FLAI-K (MHC class I antigen) in Felis catus [A0A516V1A6]

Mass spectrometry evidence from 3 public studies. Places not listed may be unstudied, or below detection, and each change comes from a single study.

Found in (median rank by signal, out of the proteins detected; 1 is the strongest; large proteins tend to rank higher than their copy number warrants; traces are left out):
blood serum: rank 1000 of 1600 (1 study)
renal medulla: rank 1600 of 2400 (1 study)
oocytes: rank 1900 of 3200 (1 study)